Title: Proteins of the rat prefrontal cortex cytosolic fraction in non-isolated control animals (1 to 232 of 1163)

Prefrontal cortex was taken from adult male rats that were housed normally, without chronic social isolation, and a cytosol-enriched fraction was prepared and analysed by label-free tandem mass spectrometry. These animals are the unstressed reference group in a study of rats that either resisted or succumbed to depression-like behaviour after chronic social isolation.

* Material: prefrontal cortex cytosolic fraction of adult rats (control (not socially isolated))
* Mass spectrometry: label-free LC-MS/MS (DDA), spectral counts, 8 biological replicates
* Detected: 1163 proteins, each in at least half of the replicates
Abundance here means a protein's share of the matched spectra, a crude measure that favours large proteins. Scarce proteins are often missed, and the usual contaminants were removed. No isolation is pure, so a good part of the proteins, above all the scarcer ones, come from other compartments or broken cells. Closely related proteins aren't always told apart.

* Ckb Creatine kinase B-type | 1.8%, annotated in: cytoplasm and cytosol
* Actb Actin, cytoplasmic 1 | 1.5%, annotated in: cytoplasm and cytoskeleton
* Eno1 Alpha-enolase | 1.1%, annotated in: cytoplasm and cell membrane
* Atp5f1b ATP synthase F(1) complex catalytic subunit beta, mitochondrial | 1%, annotated in: mitochondrion
* Pkm/Pklr Pyruvate kinase PKM | 0.87%, annotated in: cytoplasm and nucleus
* Dpysl2 Dihydropyrimidinase-related protein 2 | 0.78%, annotated in: cytoplasm and cytosol
* Ywhae 14-3-3 protein epsilon | 0.76%, annotated in: nucleus and cytoplasm
* Cltc Clathrin heavy chain 1 | 0.71%, annotated in: cytoplasmic vesicle membrane and membrane
* Hk1/Hk2/Hk3 Hexokinase-1 | 0.69%, annotated in: mitochondrion and cytoplasm
* Hsp90ab1 Heat shock protein HSP 90-beta | 0.68%, annotated in: cytoplasm and melanosome
* Dnm1 Dynamin-1 | 0.62%, annotated in: cytoplasmic vesicle and clathrin-coated vesicle
* Hspd1 60 kDa heat shock protein, mitochondrial | 0.62%, annotated in: mitochondrion
* Hspa8 Heat shock cognate 71 kDa protein | 0.58%, annotated in: cytoplasm and melanosome
* Calm1/Calm2/Calm3/… Calmodulin-1 | 0.58%, annotated in: cytoplasm and cytoskeleton
* Aldoa Fructose-bisphosphate aldolase A | 0.56%, annotated in: cytoplasm and myofibril
* Aco2 Aconitate hydratase, mitochondrial | 0.55%, annotated in: mitochondrion
* Aldoc Fructose-bisphosphate aldolase C | 0.54%
* Hsp90aa1 Heat shock protein HSP 90-alpha | 0.54%, annotated in: nucleus and cytoplasm
* Eno2 Gamma-enolase | 0.52%, annotated in: cytoplasm and cell membrane
* Nsf Vesicle-fusing ATPase | 0.52%, annotated in: cytoplasm
* Gapdh/Gapdhs Glyceraldehyde-3-phosphate dehydrogenase | 0.5%, annotated in: cytoplasm and cytosol
* Gdi1 Rab GDP dissociation inhibitor alpha | 0.5%, annotated in: cytoplasm and Golgi
* Ldhb L-lactate dehydrogenase B chain | 0.5%, annotated in: cytoplasm and mitochondrion
* Ywhaz 14-3-3 protein zeta/delta | 0.49%, annotated in: cytoplasm and melanosome
* Stxbp1 Syntaxin-binding protein 1 | 0.46%, annotated in: cytoplasm and cytosol
* Tubb4b Tubulin beta-4B chain | 0.46%, annotated in: cytoplasm and cytoskeleton
* Hspa4 Heat shock 70 kDa protein 4 | 0.46%, annotated in: cytoplasm
* Pygb Glycogen phosphorylase, brain form | 0.44%
* Sptan1 Spectrin alpha chain, non-erythrocytic 1 | 0.43%, annotated in: cytoplasm and cytoskeleton
* Uba1 Ubiquitin-like modifier-activating enzyme 1 | 0.43%, annotated in: cytoplasm and mitochondrion
* Pgk1 Phosphoglycerate kinase 1 | 0.43%, annotated in: cytoplasm and cytosol
* Gdi2 Rab GDP dissociation inhibitor beta | 0.43%, annotated in: cytoplasm and membrane
* Gpi Glucose-6-phosphate isomerase | 0.42%, annotated in: cytoplasm and secreted
* Tuba1a/Tuba3a Tubulin alpha-1A chain | 0.42%, annotated in: cytoplasm and cytoskeleton
* Atp6v1b2 V-type proton ATPase subunit B, brain isoform | 0.41%, annotated in: apical cell membrane and melanosome
* Actn1 Alpha-actinin-1 | 0.41%, annotated in: cytoplasm and cytoskeleton
* Ap2b1 AP-2 complex subunit beta | 0.4%, annotated in: cell membrane and membrane
* Mdh1 Malate dehydrogenase, cytoplasmic | 0.39%, annotated in: cytoplasm and cytosol
* Pfkp ATP-dependent 6-phosphofructokinase, platelet type | 0.39%, annotated in: cytoplasm
* Gls Glutaminase kidney isoform, mitochondrial | 0.39%, annotated in: mitochondrion and cytoplasm
* Dnm1l Dynamin-1-like protein | 0.39%, annotated in: cytoplasm and cytosol
* Pgam1 Phosphoglycerate mutase 1 | 0.38%
* Vcp Transitional endoplasmic reticulum ATPase | 0.38%, annotated in: cytoplasm and cytosol
* Ldha/Ldhc L-lactate dehydrogenase A chain | 0.37%, annotated in: cytoplasm
* Got2 Aspartate aminotransferase, mitochondrial | 0.37%, annotated in: mitochondrion and cell membrane
* Glud1 Glutamate dehydrogenase 1, mitochondrial | 0.37%, annotated in: mitochondrion and endoplasmic reticulum
* Tkt Transketolase | 0.36%
* Map2 Microtubule-associated protein 2 | 0.36%, annotated in: cytoplasm and cytoskeleton
* Got1 Aspartate aminotransferase, cytoplasmic | 0.35%, annotated in: cytoplasm
* Cfl1 Cofilin-1 | 0.35%, annotated in: nucleus and cytoplasm
* Crmp1 Dihydropyrimidinase-related protein 1 | 0.34%, annotated in: cytoplasm and cytoskeleton
* Uchl1 Ubiquitin carboxyl-terminal hydrolase isozyme L1 | 0.34%, annotated in: cytoplasm and endoplasmic reticulum
* Cadps Calcium-dependent secretion activator 1 | 0.34%, annotated in: synapse and cytoplasmic vesicle
* Mdh2 Malate dehydrogenase, mitochondrial | 0.33%, annotated in: mitochondrion
* Plcb1 1-phosphatidylinositol 4,5-bisphosphate phosphodiesterase beta-1 | 0.33%, annotated in: nucleus and cytoplasm
* Abat 4-aminobutyrate aminotransferase, mitochondrial | 0.32%, annotated in: mitochondrion
* Ap2a2 AP-2 complex subunit alpha-2 | 0.32%, annotated in: cell membrane and membrane
* Alb Albumin | 0.31%, annotated in: secreted
* Tpi1 Triosephosphate isomerase | 0.31%, annotated in: cytoplasm
* Eef2 Elongation factor 2 | 0.29%, annotated in: cytoplasm and nucleus
* Hspa9 Stress-70 protein, mitochondrial | 0.29%, annotated in: mitochondrion and nucleus
* Cand1/Cand2 Cullin-associated NEDD8-dissociated protein 1 | 0.29%, annotated in: cytoplasm and nucleus
* Pebp1 Phosphatidylethanolamine-binding protein 1 | 0.28%, annotated in: cytoplasm and membrane
* Sh3gl2 Endophilin-A1 | 0.28%, annotated in: cytoplasm and membrane
* Hsph1 Heat shock protein 105 kDa | 0.27%, annotated in: cytoplasm
* Hsp90b1 Endoplasmin | 0.27%, annotated in: endoplasmic reticulum and sarcoplasmic reticulum lumen
* Dpysl5 Dihydropyrimidinase-related protein 5 | 0.27%, annotated in: cytoplasm
* Atic Bifunctional purine biosynthesis protein ATIC | 0.27%, annotated in: cytoplasm and cytosol
* Cntn1 Contactin-1 | 0.26%, annotated in: cell membrane
* Nrcam Neuronal cell adhesion molecule | 0.26%, annotated in: cell membrane and cell projection
* Wdr1 WD repeat-containing protein 1 | 0.26%, annotated in: cytoplasm and cytoskeleton
* Synj1 Synaptojanin-1 | 0.26%, annotated in: membrane and cytoplasm
* Pgm1 Phosphoglucomutase-1 | 0.26%, annotated in: cytoplasm
* Pygm Glycogen phosphorylase, muscle form | 0.25%
* Pdia3 Protein disulfide-isomerase A3 | 0.25%, annotated in: endoplasmic reticulum and melanosome
* Pc Pyruvate carboxylase, mitochondrial | 0.25%, annotated in: mitochondrion
* Gda Guanine deaminase | 0.25%
* Ppia Peptidyl-prolyl cis-trans isomerase A | 0.25%, annotated in: cytoplasm and secreted
* Atp5f1a ATP synthase F(1) complex subunit alpha, mitochondrial | 0.24%, annotated in: mitochondrion and cell membrane
* Dpysl4 Dihydropyrimidinase-related protein 4 | 0.24%, annotated in: cytoplasm
* Amph/Bin2 Amphiphysin | 0.24%, annotated in: cytoplasmic vesicle and secretory vesicle
* Scrn1 Secernin-1 | 0.23%, annotated in: cytoplasm
* Stip1 Stress-induced-phosphoprotein 1 | 0.23%, annotated in: cytoplasm and nucleus
* Eif4a3/Eif4a2 Eukaryotic initiation factor 4A-III | 0.23%, annotated in: nucleus and cytoplasm
* Cap1 Adenylyl cyclase-associated protein 1 | 0.23%, annotated in: cell membrane
* Pafah1b1 Platelet-activating factor acetylhydrolase IB subunit alpha | 0.23%, annotated in: cytoplasm and cytoskeleton
* Ddah1 N(G),N(G)-dimethylarginine dimethylaminohydrolase 1 | 0.23%
* Actc1/Acta1 Actin, alpha cardiac muscle 1 | 0.23%, annotated in: cytoplasm and cytoskeleton
* Pnp Purine nucleoside phosphorylase | 0.23%, annotated in: cytoplasm
* Tnr Tenascin-R | 0.23%, annotated in: secreted and extracellular space
* Arf3/Arf2 ADP-ribosylation factor 3 | 0.23%, annotated in: Golgi and cytoplasm
* Dpysl3 Dihydropyrimidinase-related protein 3 | 0.22%, annotated in: cytoplasm and cell projection
* Gstm7 Glutathione S-transferase Mu 7 | 0.22%, annotated in: cytoplasm
* Ywhah 14-3-3 protein eta | 0.22%, annotated in: cytoplasm
* Pak1 Serine/threonine-protein kinase PAK 1 | 0.22%, annotated in: cytoplasm and cell junction
* Pfkm ATP-dependent 6-phosphofructokinase, muscle type | 0.22%, annotated in: cytoplasm
* Ppp1r7 Protein phosphatase 1 regulatory subunit 7 | 0.22%, annotated in: nucleus
* Vcl Vinculin | 0.22%, annotated in: cell membrane and cell junction
* Cap2 Adenylyl cyclase-associated protein 2 | 0.22%, annotated in: cell membrane
* Kpnb1 Importin subunit beta-1 | 0.22%, annotated in: cytoplasm and nucleus
* Cndp2 Cytosolic non-specific dipeptidase | 0.21%, annotated in: cytoplasm
* Calr Calreticulin | 0.21%, annotated in: endoplasmic reticulum and cytoplasm
* Prdx6 Peroxiredoxin-6 | 0.21%, annotated in: cytoplasm and lysosome
* Fkbp1a Peptidyl-prolyl cis-trans isomerase FKBP1A | 0.21%, annotated in: cytoplasm and cytosol
* Aldh6a1 Methylmalonate-semialdehyde/malonate-semialdehyde dehydrogenase [acylating], mitochondrial | 0.21%, annotated in: mitochondrion
* Pitpna Phosphatidylinositol transfer protein alpha isoform | 0.2%, annotated in: cytoplasm and nucleus
* Oxct1 Succinyl-CoA:3-ketoacid coenzyme A transferase 1, mitochondrial | 0.2%, annotated in: mitochondrion
* Fscn1 Fascin | 0.2%, annotated in: cytoplasm and cytosol
* Idh3a Isocitrate dehydrogenase [NAD] subunit alpha, mitochondrial | 0.2%, annotated in: mitochondrion
* Bin1 Myc box-dependent-interacting protein 1 | 0.2%, annotated in: nucleus and cytoplasm
* Dpp3 Dipeptidyl peptidase 3 | 0.2%, annotated in: cytoplasm
* Oat Ornithine aminotransferase, mitochondrial | 0.2%, annotated in: mitochondrion
* Cct2 T-complex protein 1 subunit beta | 0.2%, annotated in: cytoplasm
* Nme1 Nucleoside diphosphate kinase A | 0.2%, annotated in: cytoplasm and nucleus
* Tf Serotransferrin | 0.2%, annotated in: secreted
* Pacsin1 Protein kinase C and casein kinase substrate in neurons protein 1 | 0.2%, annotated in: cytoplasm and cell projection
* Ahcy Adenosylhomocysteinase | 0.2%, annotated in: cytoplasm and melanosome
* Idh3B Isocitrate dehydrogenase [NAD] subunit beta, mitochondrial | 0.2%, annotated in: mitochondrion
* Actn4 Alpha-actinin-4 | 0.2%, annotated in: nucleus and cytoplasm
* Gnao1 Guanine nucleotide-binding protein G(o) subunit alpha | 0.2%, annotated in: cell membrane and membrane
* Nefh/Prph/Vim/… Neurofilament heavy polypeptide | 0.19%, annotated in: cytoplasm and cytoskeleton
* Dld Dihydrolipoyl dehydrogenase, mitochondrial | 0.19%, annotated in: mitochondrion and nucleus
* Mapk1 Mitogen-activated protein kinase 1 | 0.19%, annotated in: cytoplasm and cytoskeleton
* Crym Ketimine reductase mu-crystallin | 0.19%, annotated in: cytoplasm
* Tpm3 Tropomyosin alpha-3 chain | 0.19%, annotated in: cytoplasm and cytoskeleton
* Snap91 Clathrin coat assembly protein AP180 | 0.19%, annotated in: cell membrane and membrane
* Pcmt1 Protein-L-isoaspartate(D-aspartate) O-methyltransferase | 0.19%, annotated in: cytoplasm and cytosol
* Aldh5a1 Succinate-semialdehyde dehydrogenase, mitochondrial | 0.19%, annotated in: mitochondrion
* Oxr1 Oxidation resistance protein 1 | 0.19%, annotated in: mitochondrion
* Ywhaq 14-3-3 protein theta | 0.19%, annotated in: cytoplasm
* Ywhab 14-3-3 protein beta/alpha | 0.19%, annotated in: cytoplasm and melanosome
* Napa Alpha-soluble NSF attachment protein | 0.18%, annotated in: cell membrane
* Hbb Hemoglobin subunit beta-1 | 0.18%
* Eef1a1 Elongation factor 1-alpha 1 | 0.18%, annotated in: cytoplasm and nucleus
* Syn1 Synapsin-1 | 0.18%, annotated in: synapse and Golgi
* Ckmt2/Ckmt1 Creatine kinase S-type, mitochondrial | 0.18%, annotated in: mitochondrion
* Arhgdia Rho GDP-dissociation inhibitor 1 | 0.17%, annotated in: cytoplasm
* Idh1 Isocitrate dehydrogenase [NADP] cytoplasmic | 0.17%, annotated in: cytoplasm and cytosol
* Bcan Brevican core protein | 0.17%, annotated in: secreted and extracellular space
* Ppp3cb Serine/threonine-protein phosphatase 2B catalytic subunit beta isoform | 0.17%, annotated in: cytoplasm
* Cs Citrate synthase, mitochondrial | 0.17%, annotated in: mitochondrion
* Xpnpep1 Xaa-Pro aminopeptidase 1 | 0.17%, annotated in: cytoplasm
* Atp6v1e1 V-type proton ATPase subunit E 1 | 0.17%, annotated in: apical cell membrane and cytoplasmic vesicle
* Ywhag 14-3-3 protein gamma | 0.17%, annotated in: cytoplasm and cytosol
* Napb Beta-soluble NSF attachment protein | 0.17%, annotated in: membrane
* Ahcyl1 S-adenosylhomocysteine hydrolase-like protein 1 | 0.17%, annotated in: endoplasmic reticulum and cytoplasm
* Acot7 Cytosolic acyl coenzyme A thioester hydrolase | 0.17%, annotated in: cytoplasm and cytosol
* Hspa5 Endoplasmic reticulum chaperone BiP | 0.16%, annotated in: endoplasmic reticulum and melanosome
* Aldh2 Aldehyde dehydrogenase, mitochondrial | 0.16%, annotated in: mitochondrion
* Septin11 Septin-11 | 0.16%, annotated in: cytoplasm and cytoskeleton
* Acat1 Acetyl-CoA acetyltransferase, mitochondrial | 0.16%, annotated in: mitochondrion
* Ncam1 Neural cell adhesion molecule 1 | 0.16%, annotated in: cell membrane
* Atp6v1c1 V-type proton ATPase subunit C 1 | 0.16%, annotated in: cytoplasmic vesicle and secretory vesicle
* Akr1a1 Aldo-keto reductase family 1 member A1 | 0.16%, annotated in: cytoplasm and cytosol
* Me1 NADP-dependent malic enzyme | 0.16%, annotated in: cytoplasm
* Park7 Parkinson disease protein 7 homolog | 0.16%, annotated in: cell membrane and cytoplasm
* Fh Fumarate hydratase, mitochondrial | 0.16%, annotated in: mitochondrion and cytoplasm
* Gnb3/Gnb1 Guanine nucleotide-binding protein G(I)/G(S)/G(T) subunit beta-3 | 0.16%
* Ncdn Neurochondrin | 0.16%, annotated in: cytoplasm and cytosol
* Hyou1 Hypoxia up-regulated protein 1 | 0.16%, annotated in: endoplasmic reticulum
* Basp1 Brain acid soluble protein 1 | 0.16%, annotated in: cell membrane and cell projection
* Syn2 Synapsin-2 | 0.16%, annotated in: synapse
* Otub1 Ubiquitin thioesterase OTUB1 | 0.15%, annotated in: cytoplasm
* Ppp3r2/Ppp3r1 Calcineurin subunit B type 2 | 0.15%, annotated in: mitochondrion
* Idh2 Isocitrate dehydrogenase [NADP], mitochondrial | 0.15%, annotated in: mitochondrion
* Pfn1 Profilin-1 | 0.15%, annotated in: cytoplasm and cytoskeleton
* Prep Prolyl endopeptidase | 0.15%, annotated in: cytoplasm
* Prkar2b cAMP-dependent protein kinase type II-beta regulatory subunit | 0.15%, annotated in: cytoplasm and cell membrane
* Ogdh 2-oxoglutarate dehydrogenase complex component E1 | 0.15%, annotated in: mitochondrion and nucleus
* Sec14l2/Sec14l3 SEC14-like protein 2 | 0.15%, annotated in: cytoplasm and nucleus
* Actr3 Actin-related protein 3 | 0.15%, annotated in: cytoplasm and cytoskeleton
* Ndrg2 Protein NDRG2 | 0.15%, annotated in: cytoplasm and perinuclear region
* Pdxk Pyridoxal kinase | 0.15%, annotated in: cytoplasm and cytosol
* Sdha Succinate dehydrogenase [ubiquinone] flavoprotein subunit, mitochondrial | 0.15%, annotated in: mitochondrion
* Hba1 Hemoglobin subunit alpha-1/2 | 0.15%
* Impact Protein IMPACT | 0.15%, annotated in: cytoplasm
* Acad9 Complex I assembly factor ACAD9, mitochondrial | 0.15%, annotated in: mitochondrion
* Csnk2a1 Casein kinase II subunit alpha | 0.15%, annotated in: nucleus
* Ppp3ca Protein phosphatase 3 catalytic subunit alpha | 0.15%, annotated in: cytoplasm and cell membrane
* Crk Adapter molecule crk | 0.15%, annotated in: cytoplasm and cell membrane
* Coro1a Coronin-1A | 0.14%, annotated in: cytoplasm and cytoskeleton
* Sars1 Serine--tRNA ligase, cytoplasmic | 0.14%, annotated in: cytoplasm and nucleus
* Fasn Fatty acid synthase | 0.14%, annotated in: cytoplasm and melanosome
* Rab6a Ras-related protein Rab-6A | 0.14%, annotated in: Golgi and cytoplasmic vesicle
* Aldh7a1 Alpha-aminoadipic semialdehyde dehydrogenase | 0.14%, annotated in: cytoplasm and cytosol
* Ap1b1 AP-1 complex subunit beta-1 | 0.14%, annotated in: Golgi and cytoplasmic vesicle
* Phgdh D-3-phosphoglycerate dehydrogenase | 0.14%
* Ak1 Adenylate kinase isoenzyme 1 | 0.14%, annotated in: cytoplasm
* Glo1 Lactoylglutathione lyase | 0.14%
* Stx1a Syntaxin-1A | 0.14%, annotated in: cytoplasmic vesicle and secretory vesicle
* Map2k1 Dual specificity mitogen-activated protein kinase kinase 1 | 0.14%, annotated in: cytoplasm and cytoskeleton
* Hprt1 Hypoxanthine-guanine phosphoribosyltransferase | 0.14%, annotated in: cytoplasm
* Enoph1 Enolase-phosphatase E1 | 0.14%, annotated in: cytoplasm and nucleus
* Ireb2/Aco1 Iron-responsive element-binding protein 2 | 0.14%, annotated in: cytoplasm
* Acsf2 Medium-chain acyl-CoA ligase ACSF2, mitochondrial | 0.14%, annotated in: mitochondrion
* Snca Alpha-synuclein | 0.14%, annotated in: cytoplasm and membrane
* Aars1 Alanine--tRNA ligase, cytoplasmic | 0.14%, annotated in: cytoplasm and nucleus
* Prdx5 Peroxiredoxin-5, mitochondrial | 0.14%, annotated in: mitochondrion and cytoplasm
* Ca2 Carbonic anhydrase 2 | 0.14%, annotated in: cytoplasm and cell membrane
* Calb1 Calbindin | 0.14%
* G6pdx Glucose-6-phosphate 1-dehydrogenase | 0.13%, annotated in: cytoplasm and cytosol
* Pfkl ATP-dependent 6-phosphofructokinase, liver type | 0.13%, annotated in: cytoplasm
* Glod4 Glyoxalase domain-containing protein 4 | 0.13%, annotated in: mitochondrion
* P4hb Protein disulfide-isomerase | 0.13%, annotated in: endoplasmic reticulum and melanosome
* Nsfl1c NSFL1 cofactor p47 | 0.13%, annotated in: nucleus and Golgi
* Tubb2a Tubulin beta-2A chain | 0.13%, annotated in: cytoplasm and cytoskeleton
* Cct5 T-complex protein 1 subunit epsilon | 0.13%, annotated in: cytoplasm and cytoskeleton
* Pdxp Chronophin | 0.13%, annotated in: cytoplasm and cytosol
* Septin10/Septin7 Septin-10 | 0.13%, annotated in: cytoplasm and cytoskeleton
* Tcp1 T-complex protein 1 subunit alpha | 0.13%, annotated in: cytoplasm and cytosol
* Lta4h Leukotriene A-4 hydrolase | 0.13%, annotated in: cytoplasm
* Fahd2a Oxaloacetate tautomerase Fahd2a, mitochondrial | 0.13%, annotated in: mitochondrion
* Tagln3 Transgelin-3 | 0.13%
* Ddx39a/Ddx39b ATP-dependent RNA helicase DDX39A | 0.13%, annotated in: nucleus and cytoplasm
* Septin1/Septin5 Septin-1 | 0.13%, annotated in: cytoplasm and cytoskeleton
* Cct3 T-complex protein 1 subunit gamma | 0.13%, annotated in: cytoplasm
* Glul Glutamine synthetase | 0.13%, annotated in: cytoplasm and cytosol
* Lap3 Cytosol aminopeptidase | 0.13%, annotated in: cytoplasm
* Taldo1 Transaldolase | 0.13%, annotated in: nucleus and cytoplasm
* Tpp2 Tripeptidyl-peptidase 2 | 0.13%, annotated in: cytoplasm and nucleus
* Cnp 2',3'-cyclic-nucleotide 3'-phosphodiesterase | 0.13%, annotated in: membrane and melanosome
* Epn1 Epsin-1 | 0.13%, annotated in: cytoplasm and cell membrane
* Eif5a Eukaryotic translation initiation factor 5A-1 | 0.12%, annotated in: cytoplasm and nucleus
* Gsta1/Gsta2/Gsta3/… Glutathione S-transferase alpha-1 | 0.12%, annotated in: cytoplasm
* Rab3a Ras-related protein Rab-3A | 0.12%, annotated in: cytoplasm and cytosol
* Itpa Inosine triphosphate pyrophosphatase | 0.12%, annotated in: cytoplasm
* P56571 ES1 protein homolog, mitochondrial | 0.12%, annotated in: mitochondrion
* Ppid Peptidyl-prolyl cis-trans isomerase D | 0.12%, annotated in: cytoplasm and nucleus
* Etfa Electron transfer flavoprotein subunit alpha, mitochondrial | 0.12%, annotated in: mitochondrion
* Psmd2 26S proteasome non-ATPase regulatory subunit 2 | 0.12%
* Vsnl1 Visinin-like protein 1 | 0.12%
* Prdx1 Peroxiredoxin-1 | 0.12%, annotated in: cytoplasm

Brain creatine kinase, actin and many glycolytic enzymes (enolase, pyruvate kinase, hexokinase-1, aldolases A and C, Gapdh, phosphoglycerate kinase) rank among the highest, as expected for neuronal cytosol. Synaptic vesicle cycling proteins such as dynamin-1, clathrin heavy chain, NSF and syntaxin-binding protein 1 also rank high. Mitochondrial proteins including ATP synthase beta, Hspd1, aconitase 2, glutaminase and glutamate dehydrogenase appear prominently, so this is an enriched rather than pure cytosolic fraction. Values are each protein's share of the sample's spectral counts, not absolute amounts.